5568862 – Ubiquilin-like protein in Aedes aegypti [Q173F1]

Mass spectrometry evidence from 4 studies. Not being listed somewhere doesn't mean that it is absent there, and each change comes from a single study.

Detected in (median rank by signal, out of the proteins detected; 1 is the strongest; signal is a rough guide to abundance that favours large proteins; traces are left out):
• Aag-2 cells; rank 410 of 1400 (1 study)
• Aag-2 cells (Aedes aegypti with Chikungunya virus); rank 380 of 1300 (1 study)
• midgut; rank 900 of 2900 (1 study)
• testis (Aedes aegypti with Wolbachia pipientis); rank 840 of 2400 (1 study)
• larva; rank 540 of 860 (1 study)

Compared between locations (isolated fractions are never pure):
• Aedes aegypti | early embryo vs testis | quantified only in testis (n=3)